**wrn DNA 3'-5' helicase, Danio rerio**

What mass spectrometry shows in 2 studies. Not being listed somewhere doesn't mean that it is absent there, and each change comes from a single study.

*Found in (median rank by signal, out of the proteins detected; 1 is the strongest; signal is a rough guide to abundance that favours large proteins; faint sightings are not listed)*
• sperm; rank 3100 of 4700 (1 study)

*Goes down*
• zebrafish PAC2 embryonic cell line cultured cells; day 28 (late stationary phase) vs day 4 (early exponential phase): 2.3× (n=3)
• zebrafish PAC2 embryonic cell line cultured cells; day 18 (early stationary phase) vs day 7 (mid-exponential phase): 1.6× (n=3)